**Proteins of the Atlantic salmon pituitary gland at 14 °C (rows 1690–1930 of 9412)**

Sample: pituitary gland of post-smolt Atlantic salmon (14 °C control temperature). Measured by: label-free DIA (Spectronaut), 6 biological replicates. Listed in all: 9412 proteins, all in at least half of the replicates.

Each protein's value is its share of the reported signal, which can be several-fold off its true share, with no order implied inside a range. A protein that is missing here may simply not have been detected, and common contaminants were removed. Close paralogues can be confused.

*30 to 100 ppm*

| gene name | protein |
| --- | --- |
| 1433E | 14-3-3 protein epsilon |
| AASD1 | Alanyl-tRNA synthetase domain-containing protein 1 |
| AATC | Aspartate aminotransferase |
| acl6b | Actin-like protein 6B isoform X1 |
| add2 | Beta-adducin isoform X1 |
| AGM1 | Phosphoacetylglucosamine mutase |
| AIP | peptidylprolyl isomerase |
| aldh16a1 | Aldehyde dehydrogenase family 16 member A1 |
| aldh6a1 | Methylmalonate-semialdehyde dehydrogenase [acylating], mitochondrial isoform X2 |
| AMPM1 | Methionine aminopeptidase |
| APOH | Beta-2-glycoprotein 1 |
| armc6 | Armadillo repeat-containing protein 6 |
| arpin | Arpin |
| bsg | Basigin isoform X1 |
| cap2 | Adenylyl cyclase-associated protein 2 isoform X1 |
| capns1 | Calpain small subunit 1 |
| cbx1 | Chromobox protein homolog 1 isoform X1 |
| CDC37 | Hsp90 co-chaperone Cdc37 |
| CHCH3 | Coiled-coil-helix-coiled-coil-helix domain-containing protein 3, mitochondrial |
| chkb | Choline/ethanolamine kinase |
| CK054 | Ester hydrolase C11orf54 homolog |
| ckm1 | creatine kinase |
| CTNB1 | Catenin beta-1 |
| DHR11 | Dehydrogenase/reductase SDR family member 11 |
| dpp7 | Dipeptidyl peptidase 2 |
| dr1 | Protein Dr1 |
| EF1A1 | Elongation factor 1-alpha |
| EFHD1 | EF-hand domain-containing protein 1 |
| FRIH | Ferritin |
| GLNA | Glutamine synthetase |
| gmpaa | Mannose-1-phosphate guanyltransferase alpha-A isoform X1 |
| gsh1 | Glutamate--cysteine ligase |
| HPBP1 | Hsp70-binding protein 1 |
| hsp10 | Heat shock protein 10 isoform X1 |
| IF2A | Eukaryotic translation initiation factor 2 subunit 1 |
| immt | MICOS complex subunit MIC60 |
| ipo4 | Importin-4 |
| KAT3 | Kynurenine--oxoglutarate transaminase 3 |
| ktn1 | Kinectin isoform X1 |
| KU70 | ATP-dependent DNA helicase 2 subunit 1 |
| LOC100136385 | Hyperosmotic glycine rich protein |
| LOC100169856 | Proopiomelanocortin B |
| LOC100194712 | 2-oxoisovalerate dehydrogenase subunit beta, mitochondrial |
| LOC100196094 | dipeptidyl-peptidase I |
| LOC100380859 | Anion exchange protein |
| LOC106560579 | Retinal rod rhodopsin-sensitive cGMP 3',5'-cyclic phosphodiesterase subunit delta |
| LOC106560843 | Guanine nucleotide-binding protein G(O) subunit alpha isoform X2 |
| LOC106561944 | Lysosomal acid phosphatase-like isoform X1 |
| LOC106561960 | Rho GTPase-activating protein 1-like |
| LOC106562830 | SWI/SNF-related matrix-associated actin-dependent regulator of chromatin subfamily B member 1 |
| LOC106563191 | S-adenosylmethionine synthase |
| LOC106563365 | Pro-MCH 2 |
| LOC106563933 | 1,4-alpha-glucan-branching enzyme-like |
| LOC106564349 | Pyrroline-5-carboxylate reductase |
| LOC106564481 | Ribonuclease |
| LOC106565001 | Spectrin beta chain |
| LOC106565161 | Inter-alpha-trypsin inhibitor heavy chain H3-like isoform X1 |
| LOC106565641 | Vasotocin-neurophysin VT 1 |
| LOC106565669 | Guanine nucleotide-binding protein G(K) subunit alpha-like |
| LOC106565867 | Solute carrier family 2, facilitated glucose transporter member 1-like |
| LOC106566459 | Laminin subunit beta-2-like |
| LOC106567080 | Tetraspanin-31-like |
| LOC106567730 | Cell adhesion molecule 1-like isoform X1 |
| LOC106568029 | 60S ribosomal protein L36a-like |
| LOC106568098 | Eukaryotic peptide chain release factor subunit 1 |
| LOC106568457 | Alpha-synuclein-like isoform X1 |
| LOC106568618 | Poly(U)-binding-splicing factor PUF60-like |
| LOC106568826 | La-related protein 4B-like isoform X1 |
| LOC106568896 | Polypyrimidine tract-binding protein 2-like |
| LOC106569441 | Myosin heavy chain, striated muscle-like isoform X1 |
| LOC106569494 | Calcium-binding mitochondrial carrier protein Aralar1-like |
| LOC106569506 | Golgi reassembly-stacking protein 2-like isoform X1 |
| LOC106570075 | dolichyl-diphosphooligosaccharide--protein glycotransferase |
| LOC106570282 | Ubiquitin-conjugating enzyme E2 E2-like |
| LOC106570504 | Ras-related protein Rab-5A-like |
| LOC106571328 | E3 UFM1-protein ligase 1 |
| LOC106571474 | non-specific serine/threonine protein kinase |
| LOC106571571 | Methylmalonate-semialdehyde dehydrogenase [acylating], mitochondrial-like isoform X1 |
| LOC106571574 | Actin-related protein 10-like |
| LOC106571634 | Serine/threonine-protein phosphatase |
| LOC106571656 | Peptidyl-glycine alpha-amidating monooxygenase B-like |
| LOC106571745 | Beta-soluble NSF attachment protein isoform X1 |
| LOC106572358 | Regulation of nuclear pre-mRNA domain-containing protein 1B-like |
| LOC106573065 | Rab GDP dissociation inhibitor |
| LOC106573090 | Collagen alpha-1(XIV) chain-like |
| LOC106573573 | Ras-related protein Rab-11B-like |
| LOC106573861 | Serine/arginine-rich splicing factor 11-like |
| LOC106574066 | Polypyrimidine tract-binding protein 1-like isoform X1 |
| LOC106575478 | Mitotic checkpoint protein BUB3 isoform X1 |
| LOC106575498 | Probable ubiquitin carboxyl-terminal hydrolase FAF-X |
| LOC106575551 | Importin subunit alpha |
| LOC106575822 | LanC-like protein 1 |
| LOC106576473 | Eukaryotic translation initiation factor 4 gamma 1-like |
| LOC106576812 | Transmembrane 9 superfamily member |
| LOC106577008 | Bifunctional 3'-phosphoadenosine 5'-phosphosulfate synthase 2-like |
| LOC106577038 | YLP motif-containing protein 1 isoform X1 |
| LOC106577550 | DNA-directed RNA polymerase subunit |
| LOC106577561 | Cell adhesion molecule 4-like isoform X1 |
| LOC106577619 | Protein transport protein Sec24D-like |
| LOC106578255 | H1 histone family member 0 like protein |
| LOC106579447 | N-alpha-acetyltransferase 50 isoform X1 |
| LOC106579628 | protein disulfide-isomerase |
| LOC106579642 | Gamma-soluble NSF attachment protein-like isoform X1 |
| LOC106580072 | Hibernation-specific plasma protein HP-55-like |
| LOC106580180 | Transmembrane emp24 domain-containing protein 7-like |
| LOC106580325 | Interleukin enhancer-binding factor 2 homolog |
| LOC106580364 | CAP-Gly domain-containing linker protein 1-like isoform X1 |
| LOC106580622 | Uncharacterized protein LOC106580622 |
| LOC106580789 | Phosphatidylinositol transfer protein alpha isoform-like |
| LOC106581054 | T-complex protein 1 subunit zeta-like |
| LOC106581221 | non-specific serine/threonine protein kinase |
| LOC106581314 | Phenylalanine--tRNA ligase beta subunit |
| LOC106581331 | von Willebrand factor A domain-containing protein 5A-like isoform X1 |
| LOC106581334 | non-specific serine/threonine protein kinase |
| LOC106582961 | Multifunctional fusion protein |
| LOC106583006 | Rap1 GTPase-activating protein 1-like isoform X1 |
| LOC106583258 | NADH-cytochrome b5 reductase |
| LOC106583397 | Butyrophilin-like protein 2 isoform X1 |
| LOC106583604 | Keratin, type II cytoskeletal 8-like |
| LOC106584403 | Hepatoma-derived growth factor-related protein 2-like |
| LOC106584475 | DCC-interacting protein 13-beta-like |
| LOC106584721 | Sulfide:quinone oxidoreductase, mitochondrial-like |
| LOC106584746 | Aromatase isoform X1 |
| LOC106585041 | Ras GTPase-activating-like protein IQGAP1 isoform X1 |
| LOC106585115 | Nucleolysin TIA-1 isoform p40-like |
| LOC106586030 | Guanine nucleotide-binding protein G(I)/G(S)/G(O) subunit gamma-13-like isoform X1 |
| LOC106586139 | Complement C3-like |
| LOC106586143 | glutaminase |
| LOC106586437 | Basic leucine zipper and W2 domain-containing protein 1-A-like |
| LOC106586486 | 60S ribosomal protein L31 |
| LOC106586720 | SPRY domain-containing protein 7 |
| LOC106586923 | Receptor-type tyrosine-protein phosphatase-like N |
| LOC106587190 | Synaptic vesicle membrane protein VAT-1 homolog-like |
| LOC106587340 | SAFB-like transcription modulator isoform X1 |
| LOC106587516 | hexokinase |
| LOC106588328 | Protein disulfide-isomerase |
| LOC106588405 | E3 ubiquitin/ISG15 ligase TRIM25-like |
| LOC106588414 | Sodium/potassium-transporting ATPase subunit alpha |
| LOC106588426 | Cell division control protein 42 homolog |
| LOC106588694 | tRNA (cytosine(34)-C(5))-methyltransferase |
| LOC106588873 | Insulin-like growth factor 2 mRNA-binding protein 3 |
| LOC106589546 | Mitochondrial import receptor subunit TOM22 homolog |
| LOC106589656 | Ras-related protein Rab-4 |
| LOC106589958 | Calpain-1 catalytic subunit-like |
| LOC106589988 | Cofilin-2-like |
| LOC106590724 | Cytoplasmic FMR1-interacting protein |
| LOC106591225 | 2-aminoethanethiol dioxygenase-like |
| LOC106591944 | Secretogranin-2-like |
| LOC106591956 | Calnexin-like isoform X1 |
| LOC106592053 | Venom factor-like |
| LOC106593434 | Forkhead box protein K1-like |
| LOC106594657 | Propionyl-CoA carboxylase alpha chain, mitochondrial |
| LOC106594746 | Probable serine carboxypeptidase CPVL |
| LOC106596026 | V-type proton ATPase subunit H-like |
| LOC106596479 | N-acylneuraminate cytidylyltransferase |
| LOC106597902 | Collagen alpha-1(VIII) chain-like |
| LOC106599284 | Collagen alpha-1(XVIII) chain-like isoform X1 |
| LOC106599287 | Biliverdin reductase A-like |
| LOC106599769 | Serine/arginine-rich splicing factor 11-like isoform X1 |
| LOC106599912 | Catenin alpha-1-like |
| LOC106600228 | GTP-binding protein REM 2-like |
| LOC106600692 | U1 small nuclear ribonucleoprotein 70 kDa |
| LOC106601269 | Proteasome activator complex subunit 3-like |
| LOC106602719 | RNA helicase |
| LOC106602766 | Mannosyl-oligosaccharide glucosidase |
| LOC106602769 | Programmed cell death protein 4 |
| LOC106603561 | Non-histone chromosomal protein HMG-14-like |
| LOC106603687 | Heparin cofactor 2-like |
| LOC106603778 | CAP-Gly domain-containing linker protein 2-like isoform X1 |
| LOC106603877 | Transcription elongation regulator 1-like |
| LOC106604040 | Cell adhesion molecule 2-like |
| LOC106604099 | DNA helicase |
| LOC106604547 | BTB/POZ domain-containing protein KCTD8-like |
| LOC106605158 | Upstream stimulatory factor 2-like isoform X1 |
| LOC106605312 | Nestin-like isoform X1 |
| LOC106605337 | Tyrosine-protein phosphatase non-receptor type 23-like isoform X1 |
| LOC106606009 | Protein S100 |
| LOC106606054 | Pyruvate dehydrogenase [acetyl-transferring]-phosphatase 1, mitochondrial-like |
| LOC106606187 | Oxidoreductase GLYR1 |
| LOC106607248 | Gamma-adducin-like isoform X1 |
| LOC106607298 | Serine/threonine-protein phosphatase 2A 55 kDa regulatory subunit B |
| LOC106608122 | Protein FAM49A-like isoform X1 |
| LOC106608675 | Macrophage-capping protein-like isoform X1 |
| LOC106608805 | Uncharacterized protein si:ch1073-126c3.2 |
| LOC106609124 | Lamina-associated polypeptide 2, isoforms beta/gamma-like isoform X1 |
| LOC106609239 | Aldose reductase-like |
| LOC106609263 | Aryl hydrocarbon receptor nuclear translocator-like |
| LOC106609839 | Ras-related protein Rab-21 |
| LOC106609894 | DNA-directed RNA polymerase II subunit 1-like |
| LOC106610019 | Arfaptin-1-like isoform X1 |
| LOC106610596 | Bifunctional glutamate/proline--tRNA ligase-like |
| LOC106610956 | Eukaryotic translation initiation factor 5 |
| LOC106611308 | Sorting nexin-9-like |
| LOC106611807 | Vinculin |
| LOC106611816 | Testican-1-like isoform X1 |
| LOC106612247 | Leucine-rich repeat-containing protein 59-like |
| LOC106612364 | Protein IWS1 homolog isoform X1 |
| LOC106612439 | High mobility group-T protein-like isoform X1 |
| LOC106613009 | CD166 antigen homolog A-like isoform X1 |
| LOC106613245 | neuroserpin-like |
| LOC106613627 | Regulator of nonsense transcripts 1-like isoform X1 |
| lrrc47 | Leucine-rich repeat-containing protein 47 |
| LSM6 | U6 snRNA-associated Sm-like protein LSm6 |
| MAON | Malic enzyme |
| mars | Methionine--tRNA ligase, cytoplasmic |
| MEMO1 | Protein MEMO1 |
| mfi2 | Serotransferrin |
| mgmt | Methylated-DNA--protein-cysteine methyltransferase |
| MTCH2 | Mitochondrial carrier homolog 2 |
| mthfsd | Methenyltetrahydrofolate synthase domain-containing protein |
| NACA | Nascent polypeptide-associated complex subunit alpha |
| ndufb9 | NADH dehydrogenase [ubiquinone] 1 beta subcomplex subunit 9 |
| NDUS7 | NADH dehydrogenase [ubiquinone] iron-sulfur protein 7, mitochondrial |
| NFS1 | cysteine desulfurase |
| NOL5 | Nucleolar protein 5 |
| NSF | Vesicle-fusing ATPase |
| NUDC | Nuclear migration protein nudC |
| oplah | 5-oxoprolinase |
| P5CS | Delta-1-pyrroline-5-carboxylate synthase |
| PARP3 | Poly [ADP-ribose] polymerase |
| pofut1 | GDP-fucose protein O-fucosyltransferase 1 |
| ppp1cc | Serine/threonine-protein phosphatase |
| PRDX6 | Peroxiredoxin-6 |
| PRP31 | U4/U6 small nuclear ribonucleoprotein Prp31 |
| PRS8 | 26S protease regulatory subunit 8 |
| PSMG1 | Proteasome assembly chaperone 1 |
| PYR5 | Uridine 5'-monophosphate synthase |
| RAD21 | Double-strand-break repair protein rad21 homolog |
| RBBP4 | Histone-binding protein RBBP4 |
| rl15 | Ribosomal protein L15 |
| roa1 | Heterogeneous nuclear ribonucleoprotein A1 isoform X1 |
| RPB3 | DNA-directed RNA polymerase II subunit RPB3 |
| sf3a1 | Splicing factor 3A subunit 1 isoform X3 |
| SKP1 | S-phase kinase-associated protein 1 |
| SLAF7 | SLAM family member 7 |
| tapbp | TAP binding protein isoform X1 |
| tomm70a | Mitochondrial import receptor subunit TOM70 |
| tsfm | Elongation factor Ts, mitochondrial |
| UAP56 | RNA helicase |
| VPS36 | Vacuolar protein-sorting-associated protein 36 |
| vrk3 | Serine/threonine-protein kinase VRK3 isoform X1 |